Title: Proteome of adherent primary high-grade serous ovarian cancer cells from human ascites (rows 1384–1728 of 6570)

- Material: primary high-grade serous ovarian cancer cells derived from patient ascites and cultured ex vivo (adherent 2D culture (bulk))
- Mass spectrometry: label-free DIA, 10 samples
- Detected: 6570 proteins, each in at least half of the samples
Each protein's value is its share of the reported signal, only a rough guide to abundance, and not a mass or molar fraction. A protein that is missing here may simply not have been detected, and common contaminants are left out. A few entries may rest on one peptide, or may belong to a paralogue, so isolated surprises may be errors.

Gene	Accession	Description	Abundance (ppm)	Detected in
GAA	P10253	Lysosomal alpha-glucosidase	95	10/10
TIGAR	Q9NQ88	Fructose-2,6-bisphosphatase TIGAR	95	10/10
FAHD1	Q6P587	Oxaloacetate tautomerase FAHD1, mitochondrial	95	10/10
HNRNPA0	Q13151	Heterogeneous nuclear ribonucleoprotein A0	95	10/10
SNX1	Q13596	Sorting nexin-1	95	10/10
LAMB1	P07942	Laminin subunit beta-1	95	10/10
CPNE3	O75131	Copine-3	95	10/10
DBNL	Q9UJU6	Drebrin-like protein	95	10/10
ACP1	P24666	Low molecular weight phosphotyrosine protein phosphatase	95	10/10
MTHFR	P42898	Methylenetetrahydrofolate reductase (NADPH)	95	10/10
ATP5MJ	P56378	ATP synthase F(0) complex subunit j, mitochondrial	94	10/10
DDX19A	Q9NUU7	ATP-dependent RNA helicase DDX19A	94	10/10
EIF2AK2	P19525	Interferon-induced, double-stranded RNA-activated protein kinase	94	10/10
YRDC	Q86U90	Threonylcarbamoyl-AMP synthase	94	10/10
CAB39	Q9Y376	Calcium-binding protein 39	94	10/10
POTEJ	P0CG39	POTE ankyrin domain family member J	94	10/10
TGFBI	Q15582	Transforming growth factor-beta-induced protein ig-h3	94	10/10
NBAS	A2RRP1	NBAS subunit of NRZ tethering complex	94	10/10
PPP1CC	P36873	Serine/threonine-protein phosphatase PP1-gamma catalytic subunit	94	10/10
CD81	P60033	CD81 antigen	94	10/10
H2AC21	Q8IUE6	Histone H2A type 2-B	93	10/10
COPS8	Q99627	COP9 signalosome complex subunit 8	93	10/10
FAM177A1	Q8N128	Protein FAM177A1	93	10/10
TSPO	P30536	Translocator protein	93	10/10
KIF27	Q86VH2	Kinesin-like protein KIF27	93	10/10
NDUFB8	O95169	NADH dehydrogenase [ubiquinone] 1 beta subcomplex subunit 8, mitochondrial	93	10/10
VPS33A	Q96AX1	Vacuolar protein sorting-associated protein 33A	93	10/10
PAPSS1	O43252	Bifunctional 3'-phosphoadenosine 5'-phosphosulfate synthase 1	93	10/10
RAB13	P51153	Ras-related protein Rab-13	93	10/10
RUFY1	Q96T51	RUN and FYVE domain-containing protein 1	93	10/10
RBMS2	Q15434	RNA-binding motif, single-stranded-interacting protein 2	93	10/10
TMBIM6	P55061	Bax inhibitor 1	93	10/10
TMUB2	Q71RG4	Transmembrane and ubiquitin-like domain-containing protein 2	93	10/10
AGFG1	P52594	Arf-GAP domain and FG repeat-containing protein 1	93	10/10
TCERG1	O14776	Transcription elongation regulator 1	93	10/10
SMU1	Q2TAY7	WD40 repeat-containing protein SMU1	93	10/10
NDUFA10	O95299	NADH dehydrogenase [ubiquinone] 1 alpha subcomplex subunit 10, mitochondrial	93	10/10
TPP1	O14773	Tripeptidyl-peptidase 1	92	10/10
FKBP15	Q5T1M5	FK506-binding protein 15	92	10/10
THRAP3	Q9Y2W1	Thyroid hormone receptor-associated protein 3	92	10/10
HK2	P52789	Hexokinase-2	92	10/10
VAMP3	Q15836	Vesicle-associated membrane protein 3	92	10/10
MSH2	P43246	DNA mismatch repair protein Msh2	92	10/10
CHP1	Q99653	Calcineurin B homologous protein 1	92	10/10
CPA4	Q9UI42	Carboxypeptidase A4	92	10/10
ARL1	P40616	ADP-ribosylation factor-like protein 1	92	10/10
TMX2	Q9Y320	Thioredoxin-related transmembrane protein 2	92	10/10
UBXN4	Q92575	UBX domain-containing protein 4	92	10/10
SULT1A1	P50225	Sulfotransferase 1A1	91	10/10
MSI2	Q96DH6	RNA-binding protein Musashi homolog 2	91	10/10
CNP	P09543	2',3'-cyclic-nucleotide 3'-phosphodiesterase	91	10/10
CAMK2B	Q13554	Calcium/calmodulin-dependent protein kinase type II subunit beta	91	10/10
BZW2	Q9Y6E2	eIF5-mimic protein 1	91	10/10
LARP1	Q6PKG0	La-related protein 1	91	10/10
SNRPF	P62306	Small nuclear ribonucleoprotein F	91	10/10
REXO2	Q9Y3B8	Oligoribonuclease, mitochondrial	91	10/10
PTGES2	Q9H7Z7	Prostaglandin E synthase 2	91	10/10
PBDC1	Q9BVG4	Protein PBDC1	90	10/10
PTPN1	P18031	Tyrosine-protein phosphatase non-receptor type 1	90	10/10
TMPO	P42166	Lamina-associated polypeptide 2, isoform alpha	90	10/10
PBXIP1	Q96AQ6	Pre-B-cell leukemia transcription factor-interacting protein 1	90	10/10
MRPS28	Q9Y2Q9	Small ribosomal subunit protein bS1m	90	10/10
CREG1	O75629	Protein CREG1	90	10/10
LRBA	P50851	Lipopolysaccharide-responsive and beige-like anchor protein	90	10/10
PARP4	Q9UKK3	Protein mono-ADP-ribosyltransferase PARP4	90	10/10
P3H1	Q32P28	Prolyl 3-hydroxylase 1	90	10/10
UBL7	Q96S82	Ubiquitin-like protein 7	90	10/10
MRPS34	P82930	Small ribosomal subunit protein mS34	90	10/10
DHRS4	Q9BTZ2	Dehydrogenase/reductase SDR family member 4	90	10/10
MARVELD1	Q9BSK0	MARVEL domain-containing protein 1	90	10/10
PREP	P48147	Prolyl endopeptidase	90	10/10
API5	Q9BZZ5	Apoptosis inhibitor 5	90	10/10
EMC3	Q9P0I2	ER membrane protein complex subunit 3	90	10/10
PFDN1	O60925	Prefoldin subunit 1	89	10/10
DKC1	O60832	H/ACA ribonucleoprotein complex subunit DKC1	89	10/10
MCRIP1	C9JLW8	Mapk-regulated corepressor-interacting protein 1	89	10/10
CLTB	P09497	Clathrin light chain B	89	10/10
SNAP29	O95721	Synaptosomal-associated protein 29	89	10/10
NDUFS7	O75251	NADH dehydrogenase [ubiquinone] iron-sulfur protein 7, mitochondrial	89	10/10
SRP68	Q9UHB9	Signal recognition particle subunit SRP68	89	10/10
UNC45A	Q9H3U1	Protein unc-45 homolog A	89	10/10
PPP2R5B	Q15173	Serine/threonine-protein phosphatase 2A 56 kDa regulatory subunit beta isoform	89	10/10
QPRT	Q15274	Nicotinate-nucleotide pyrophosphorylase [carboxylating]	89	10/10
GSPT2	Q8IYD1	Eukaryotic peptide chain release factor GTP-binding subunit ERF3B	89	10/10
ITGB5	P18084	Integrin beta-5	89	10/10
LSM3	P62310	U6 snRNA-associated Sm-like protein LSm3	89	10/10
GPNMB	Q14956	Transmembrane glycoprotein NMB	89	10/10
BLMH	Q13867	Bleomycin hydrolase	89	10/10
SCO1	O75880	Protein SCO1 homolog, mitochondrial	89	10/10
PI4K2A	Q9BTU6	Phosphatidylinositol 4-kinase type 2-alpha	88	10/10
MTX2	O75431	Metaxin-2	88	10/10
GSPT1	P15170	Eukaryotic peptide chain release factor GTP-binding subunit ERF3A	88	10/10
REEP5	Q00765	Receptor expression-enhancing protein 5	88	10/10
SCFD1	Q8WVM8	Sec1 family domain-containing protein 1	88	10/10
DHX15	O43143	ATP-dependent RNA helicase DHX15	88	10/10
SRPRA	P08240	Signal recognition particle receptor subunit alpha	88	10/10
EIF3L	Q9Y262	Eukaryotic translation initiation factor 3 subunit L	88	10/10
ELOC	Q15369	Elongin-C	88	10/10
TOMM6	Q96B49	Mitochondrial import receptor subunit TOM6 homolog	88	10/10
NDUFB9	Q9Y6M9	NADH dehydrogenase [ubiquinone] 1 beta subcomplex subunit 9	87	10/10
STXBP3	O00186	Syntaxin-binding protein 3	87	10/10
TJP2	Q9UDY2	Tight junction protein 2	87	10/10
SLC7A1	P30825	High affinity cationic amino acid transporter 1	87	10/10
KPNA3	O00505	Importin subunit alpha-4	87	10/10
PDHA1	P08559	Pyruvate dehydrogenase E1 component subunit alpha, somatic form, mitochondrial	87	10/10
FGF2	P09038	Fibroblast growth factor 2	87	10/10
IFITM3	Q01628	Interferon-induced transmembrane protein 3	87	10/10
RTN3	O95197	Reticulon-3	87	10/10
UROD	P06132	Uroporphyrinogen decarboxylase	87	10/10
AGL	P35573	Glycogen debranching enzyme	87	10/10
PEX14	O75381	Peroxisomal membrane protein PEX14	87	10/10
SCARB2	Q14108	Lysosome membrane protein 2	87	10/10
ATP13A1	Q9HD20	Endoplasmic reticulum transmembrane helix translocase	87	10/10
HLA-C	P10321	HLA class I histocompatibility antigen, C alpha chain	87	10/10
FIS1	Q9Y3D6	Mitochondrial fission 1 protein	87	10/10
HMGCS1	Q01581	Hydroxymethylglutaryl-CoA synthase, cytoplasmic	86	10/10
TAP1	Q03518	Antigen peptide transporter 1	86	10/10
GOSR2	O14653	Golgi SNAP receptor complex member 2	86	10/10
TTC1	Q99614	Tetratricopeptide repeat protein 1	86	10/10
GPAA1	O43292	GPI-anchor transamidase component GPAA1	86	10/10
JUP	P14923	Junction plakoglobin	86	10/10
NDUFAB1	O14561	Acyl carrier protein, mitochondrial	86	10/10
BPNT2	Q9NX62	Golgi-resident adenosine 3',5'-bisphosphate 3'-phosphatase	86	10/10
MAP1S	Q66K74	Microtubule-associated protein 1S	86	10/10
TRMT112	Q9UI30	Multifunctional methyltransferase subunit TRM112-like protein	86	10/10
PCK2	Q16822	Phosphoenolpyruvate carboxykinase [GTP], mitochondrial	86	10/10
TMEM104	Q8NE00	Transmembrane protein 104	86	10/10
MRTO4	Q9UKD2	mRNA turnover protein 4 homolog	86	10/10
INPP5F	Q9Y2H2	Phosphatidylinositide phosphatase SAC2	86	10/10
KDR	P35968	Vascular endothelial growth factor receptor 2	86	10/10
HLA-H	P01893	Putative HLA class I histocompatibility antigen, alpha chain H	86	10/10
GLG1	Q92896	Golgi apparatus protein 1	85	10/10
CD63	P08962	CD63 antigen	85	10/10
IL18	Q14116	Interleukin-18	85	10/10
POFUT1	Q9H488	GDP-fucose protein O-fucosyltransferase 1	85	10/10
CYB5R1	Q9UHQ9	NADH-cytochrome b5 reductase 1	85	10/10
RAB21	Q9UL25	Ras-related protein Rab-21	85	10/10
SDHA	P31040	Succinate dehydrogenase [ubiquinone] flavoprotein subunit, mitochondrial	85	10/10
QKI	Q96PU8	KH domain-containing RNA-binding protein QKI	85	10/10
ACOT13	Q9NPJ3	Acyl-coenzyme A thioesterase 13	85	10/10
LPP	Q93052	Lipoma-preferred partner	85	10/10
ERLIN1	O75477	Erlin-1	85	10/10
AP3D1	O14617	AP-3 complex subunit delta-1	85	10/10
RAB22A	Q9UL26	Ras-related protein Rab-22A	85	10/10
NDUFA8	P51970	NADH dehydrogenase [ubiquinone] 1 alpha subcomplex subunit 8	85	10/10
EXOC2	Q96KP1	Exocyst complex component 2	85	10/10
CTNNBL1	Q8WYA6	Beta-catenin-like protein 1	85	10/10
SCAMP1	O15126	Secretory carrier-associated membrane protein 1	85	10/10
CYRIB	Q9NUQ9	CYFIP-related Rac1 interactor B	84	10/10
RAB11FIP2	Q7L804	Rab11 family-interacting protein 2	84	10/10
WDR77	Q9BQA1	Methylosome protein WDR77	84	10/10
NDUFA2	O43678	NADH dehydrogenase [ubiquinone] 1 alpha subcomplex subunit 2	84	10/10
COPS4	Q9BT78	COP9 signalosome complex subunit 4	84	10/10
PML	P29590	Protein PML	84	10/10
CST3	P01034	Cystatin-C	84	10/10
EIF3J	O75822	Eukaryotic translation initiation factor 3 subunit J	84	10/10
DPY19L1	Q2PZI1	Protein C-mannosyl-transferase DPY19L1	84	10/10
PSMB8	P28062	Proteasome subunit beta type-8	84	10/10
NRCAM	Q92823	Neuronal cell adhesion molecule	83	10/10
RAB32	Q13637	Ras-related protein Rab-32	83	10/10
TMOD1	P28289	Tropomodulin-1	83	10/10
BSG	P35613	Basigin	83	10/10
ACBD3	Q9H3P7	Golgi resident protein GCP60	83	10/10
BLVRB	P30043	Flavin reductase (NADPH)	83	10/10
STAM	Q92783	Signal transducing adapter molecule 1	83	10/10
AP3M1	Q9Y2T2	AP-3 complex subunit mu-1	83	10/10
FAM98A	Q8NCA5	Protein FAM98A	83	10/10
PDIA5	Q14554	Protein disulfide-isomerase A5	83	10/10
UBR4	Q5T4S7	E3 ubiquitin-protein ligase UBR4	83	10/10
DDR2	Q16832	Discoidin domain-containing receptor 2	83	10/10
TRA2A	Q13595	Transformer-2 protein homolog alpha	83	10/10
CAVIN2	O95810	Caveolae-associated protein 2	83	10/10
SLC25A12	O75746	Electrogenic aspartate/glutamate antiporter SLC25A12, mitochondrial	83	10/10
DNAJC8	O75937	DnaJ homolog subfamily C member 8	83	10/10
DCTN4	Q9UJW0	Dynactin subunit 4	83	10/10
GNPDA2	Q8TDQ7	Glucosamine-6-phosphate deaminase 2	83	10/10
CAVIN3	Q969G5	Caveolae-associated protein 3	83	10/10
HSDL2	Q6YN16	Hydroxysteroid dehydrogenase-like protein 2	83	10/10
NIPSNAP3A	Q9UFN0	Protein NipSnap homolog 3A	83	10/10
CPNE1	Q99829	Copine-1	82	10/10
GFPT2	O94808	Glutamine--fructose-6-phosphate aminotransferase [isomerizing] 2	82	10/10
EIF3K	Q9UBQ5	Eukaryotic translation initiation factor 3 subunit K	82	10/10
FTSJ3	Q8IY81	pre-rRNA 2'-O-ribose RNA methyltransferase FTSJ3	82	10/10
SCD	O00767	Stearoyl-CoA desaturase	82	10/10
AGRN	O00468	Agrin	82	10/10
COX6B1	P14854	Cytochrome c oxidase subunit 6B1	82	10/10
RAB27A	P51159	Ras-related protein Rab-27A	82	10/10
EXOC4	Q96A65	Exocyst complex component 4	82	10/10
WDR26	Q9H7D7	WD repeat-containing protein 26	82	10/10
INF2	Q27J81	Inverted formin-2	82	10/10
USP9X	Q93008	Ubiquitin carboxyl-terminal hydrolase 9X	82	10/10
MAPK3	P27361	Mitogen-activated protein kinase 3	82	10/10
GNA11	P29992	Guanine nucleotide-binding protein subunit alpha-11	82	10/10
ADAR	P55265	Double-stranded RNA-specific adenosine deaminase	82	10/10
TAF15	Q92804	TATA-binding protein-associated factor 2N	82	10/10
NCLN	Q969V3	BOS complex subunit NCLN	82	10/10
MRPS17	Q9Y2R5	Small ribosomal subunit protein uS17m	81	10/10
ABCE1	P61221	ATP-binding cassette sub-family E member 1	81	10/10
VPS26A	O75436	Vacuolar protein sorting-associated protein 26A	81	10/10
POLDIP2	Q9Y2S7	Polymerase delta-interacting protein 2	81	10/10
PRUNE2	Q8WUY3	Protein prune homolog 2	81	10/10
PPP1R14B	Q96C90	Protein phosphatase 1 regulatory subunit 14B	81	10/10
FAM162A	Q96A26	Protein FAM162A	81	10/10
XPNPEP1	Q9NQW7	Xaa-Pro aminopeptidase 1	81	10/10
SPPL2A	Q8TCT8	Signal peptide peptidase-like 2A	81	10/10
CTNND1	O60716	Catenin delta-1	81	10/10
MAP2K1	Q02750	Dual specificity mitogen-activated protein kinase kinase 1	81	10/10
PSMD10	O75832	26S proteasome non-ATPase regulatory subunit 10	81	10/10
RAB27B	O00194	Ras-related protein Rab-27B	80	10/10
COL12A1	Q99715	Collagen alpha-1(XII) chain	80	10/10
C3	P01024	Complement C3	80	10/10
GRAMD1A	Q96CP6	Protein Aster-A	80	10/10
PLD3	Q8IV08	5'-3' exonuclease PLD3	80	10/10
SRRT	Q9BXP5	Serrate RNA effector molecule homolog	80	10/10
GFUS	Q13630	GDP-L-fucose synthase	80	10/10
RRP1	P56182	Ribosomal RNA processing protein 1 homolog A	80	10/10
CYFIP1	Q7L576	Cytoplasmic FMR1-interacting protein 1	80	10/10
ERH	P84090	Enhancer of rudimentary homolog	80	10/10
ECH1	Q13011	Delta(3,5)-Delta(2,4)-dienoyl-CoA isomerase, mitochondrial	80	10/10
TRIM23	P36406	E3 ubiquitin-protein ligase TRIM23	80	10/10
OPLAH	O14841	5-oxoprolinase	80	10/10
SEPTIN10	Q9P0V9	Septin-10	80	10/10
SRRM2	Q9UQ35	Serine/arginine repetitive matrix protein 2	80	10/10
DHRS3	O75911	Short-chain dehydrogenase/reductase 3	80	10/10
PCNA	P12004	Proliferating cell nuclear antigen	80	10/10
REEP3	Q6NUK4	Receptor expression-enhancing protein 3	79	10/10
HEBP1	Q9NRV9	Heme-binding protein 1	79	10/10
WASHC4	Q2M389	WASH complex subunit 4	79	10/10
APOL2	Q9BQE5	Apolipoprotein L2	79	10/10
PTRHD1	Q6GMV3	Putative peptidyl-tRNA hydrolase PTRHD1	79	10/10
ITSN1	Q15811	Intersectin-1	79	10/10
CRK	P46108	Adapter molecule crk	79	10/10
SNRPD1	P62314	Small nuclear ribonucleoprotein Sm D1	79	10/10
SSRP1	Q08945	FACT complex subunit SSRP1	79	10/10
IFI16	Q16666	Gamma-interferon-inducible protein 16	79	10/10
AP1M1	Q9BXS5	AP-1 complex subunit mu-1	79	10/10
EDF1	O60869	Endothelial differentiation-related factor 1	79	10/10
PCBD1	P61457	Pterin-4-alpha-carbinolamine dehydratase	79	10/10
CTSZ	Q9UBR2	Cathepsin Z	79	10/10
PTK2B	Q14289	Protein-tyrosine kinase 2-beta	79	10/10
NUCB1	Q02818	Nucleobindin-1	78	10/10
COPS5	Q92905	COP9 signalosome complex subunit 5	78	10/10
PYCARD	Q9ULZ3	Apoptosis-associated speck-like protein containing a CARD	78	10/10
LAMA4	Q16363	Laminin subunit alpha-4	78	10/10
DPY30	Q9C005	Protein dpy-30 homolog	78	10/10
TJP1	Q07157	Tight junction protein 1	78	10/10
RAB8B	Q92930	Ras-related protein Rab-8B	78	10/10
NOP56	O00567	Nucleolar protein 56	78	10/10
BAG6	P46379	Large proline-rich protein BAG6	78	10/10
RAB3GAP2	Q9H2M9	Rab3 GTPase-activating protein non-catalytic subunit	78	10/10
DCUN1D1	Q96GG9	DCN1-like protein 1	78	10/10
AKR1B15	C9JRZ8	Aldo-keto reductase family 1 member B15	78	10/10
PHC2	Q8IXK0	Polyhomeotic-like protein 2	78	10/10
HTRA1	Q92743	Serine protease HTRA1	78	10/10
SKIC2	Q15477	Superkiller complex protein 2	78	10/10
GRN	P28799	Progranulin	77	10/10
RECQL	P46063	ATP-dependent DNA helicase Q1	77	10/10
ENAH	Q8N8S7	Protein enabled homolog	77	10/10
FKBP14	Q9NWM8	Peptidyl-prolyl cis-trans isomerase FKBP14	77	10/10
CDC42EP1	Q00587	Cdc42 effector protein 1	77	10/10
UBQLN2	Q9UHD9	Ubiquilin-2	77	10/10
COX6C	P09669	Cytochrome c oxidase subunit 6C	77	10/10
PPEF2	O14830	Serine/threonine-protein phosphatase with EF-hands 2	77	10/10
NDUFB3	O43676	NADH dehydrogenase [ubiquinone] 1 beta subcomplex subunit 3	77	10/10
AKR7A2	O43488	Aflatoxin B1 aldehyde reductase member 2	77	10/10
CTHRC1	Q96CG8	Collagen triple helix repeat-containing protein 1	77	8/10
DNAJB1	P25685	DnaJ homolog subfamily B member 1	77	10/10
CSRP1	P21291	Cysteine and glycine-rich protein 1	77	10/10
NAT14	Q8WUY8	Probable N-acetyltransferase 14	77	10/10
LAMTOR5	O43504	Ragulator complex protein LAMTOR5	77	10/10
RPE	Q96AT9	Ribulose-phosphate 3-epimerase	77	10/10
CXADR	P78310	Coxsackievirus and adenovirus receptor	77	10/10
NCALD	P61601	Neurocalcin-delta	77	10/10
PSAT1	Q9Y617	Phosphoserine aminotransferase	77	10/10
EPS8	Q12929	Epidermal growth factor receptor kinase substrate 8	77	10/10
TUBG1	P23258	Tubulin gamma-1 chain	77	10/10
ATP5MK	Q96IX5	ATP synthase F(0) complex subunit k, mitochondrial	76	10/10
DNAJC9	Q8WXX5	DnaJ homolog subfamily C member 9	76	10/10
TOP2B	Q02880	DNA topoisomerase 2-beta	76	10/10
KYAT3	Q6YP21	Kynurenine--oxoglutarate transaminase 3	76	10/10
SDF4	Q9BRK5	45 kDa calcium-binding protein	76	10/10
CLIC3	O95833	Chloride intracellular channel protein 3	76	10/10
MCM4	P33991	DNA replication licensing factor MCM4	76	10/10
PRKRA	O75569	Interferon-inducible double-stranded RNA-dependent protein kinase activator A	76	10/10
PRKAR2A	P13861	cAMP-dependent protein kinase type II-alpha regulatory subunit	76	10/10
CA12	O43570	Carbonic anhydrase 12	76	10/10
TMEM165	Q9HC07	Putative divalent cation/proton antiporter TMEM165	76	10/10
NAA10	P41227	N-alpha-acetyltransferase 10	76	10/10
FKBP7	Q9Y680	Peptidyl-prolyl cis-trans isomerase FKBP7	76	10/10
HMGB3	O15347	High mobility group protein B3	76	10/10
RDH10	Q8IZV5	Retinol dehydrogenase 10	76	10/10
MYADM	Q96S97	Myeloid-associated differentiation marker	75	10/10
LIN7C	Q9NUP9	Protein lin-7 homolog C	75	10/10
NAE1	Q13564	NEDD8-activating enzyme E1 regulatory subunit	75	10/10
MAGED2	Q9UNF1	Melanoma-associated antigen D2	75	10/10
STK26	Q9P289	Serine/threonine-protein kinase 26	75	10/10
DYNLT1	P63172	Dynein light chain Tctex-type 1	75	10/10
UBP1	Q9NZI7	Upstream-binding protein 1	75	10/10
ELOB	Q15370	Elongin-B	75	10/10
GTPBP4	Q9BZE4	GTP-binding protein 4	75	10/10
ALDH5A1	P51649	Succinate-semialdehyde dehydrogenase, mitochondrial	75	10/10
MRPL54	Q6P161	Large ribosomal subunit protein mL54	75	10/10
CBX3	Q13185	Chromobox protein homolog 3	75	10/10
DNPH1	O43598	5-hydroxymethyl-dUMP N-hydrolase	75	10/10
NOP10	Q9NPE3	H/ACA ribonucleoprotein complex subunit 3	75	10/10
TOMM40	O96008	Mitochondrial import receptor subunit TOM40 homolog	74	10/10
CCN1	O00622	CCN family member 1	74	10/10
TCIRG1	Q13488	V-type proton ATPase 116 kDa subunit a 3	74	10/10
CCDC134	Q9H6E4	Coiled-coil domain-containing protein 134	74	10/10
POGLUT3	Q7Z4H8	Protein O-glucosyltransferase 3	74	10/10
UBXN1	Q04323	UBX domain-containing protein 1	74	10/10
GYS1	P13807	Glycogen [starch] synthase, muscle	74	10/10
ANO10	Q9NW15	Anoctamin-10	74	10/10
PNPT1	Q8TCS8	Polyribonucleotide nucleotidyltransferase 1, mitochondrial	74	10/10
CPPED1	Q9BRF8	Serine/threonine-protein phosphatase CPPED1	74	10/10
ITGA5	P08648	Integrin alpha-5	74	10/10
NEXN	Q0ZGT2	Nexilin	74	10/10
VPS4A	Q9UN37	Vacuolar protein sorting-associated protein 4A	74	10/10
CAT	P04040	Catalase	74	10/10
SERPING1	P05155	Plasma protease C1 inhibitor	74	10/10
TTLL12	Q14166	Tubulin--tyrosine ligase-like protein 12	74	10/10
AADAC	P22760	Arylacetamide deacetylase	74	10/10
PRPS1	P60891	Ribose-phosphate pyrophosphokinase 1	74	10/10
UCHL3	P15374	Ubiquitin carboxyl-terminal hydrolase isozyme L3	74	10/10
ADPRS	Q9NX46	ADP-ribosylhydrolase ARH3	74	10/10
SUSD6	Q92537	Sushi domain-containing protein 6	74	10/10
ECPAS	Q5VYK3	Proteasome adapter and scaffold protein ECM29	74	10/10
TMTC3	Q6ZXV5	Protein O-mannosyl-transferase TMTC3	74	10/10
GLOD4	Q9HC38	Glyoxalase domain-containing protein 4	73	10/10
RBX1	P62877	E3 ubiquitin-protein ligase RBX1	73	10/10
NIT1	Q86X76	Deaminated glutathione amidase	73	10/10
KRR1	Q13601	KRR1 small subunit processome component homolog	73	10/10
PCBP3	P57721	Poly(rC)-binding protein 3	73	10/10
PPIF	P30405	Peptidyl-prolyl cis-trans isomerase F, mitochondrial	73	10/10
TMEM115	Q12893	Transmembrane protein 115	73	10/10
CDH11	P55287	Cadherin-11	73	10/10
PRRC2C	Q9Y520	Protein PRRC2C	73	10/10
RETSAT	Q6NUM9	All-trans-retinol 13,14-reductase	73	10/10
USP7	Q93009	Ubiquitin carboxyl-terminal hydrolase 7	73	10/10
DAP3	P51398	Small ribosomal subunit protein mS29	73	10/10
STAU1	O95793	Double-stranded RNA-binding protein Staufen homolog 1	73	10/10
CPT2	P23786	Carnitine O-palmitoyltransferase 2, mitochondrial	73	10/10
OSTM1	Q86WC4	Osteopetrosis-associated transmembrane protein 1	73	10/10
UFSP2	Q9NUQ7	Ufm1-specific protease 2	73	10/10
NAA50	Q9GZZ1	N-alpha-acetyltransferase 50	73	10/10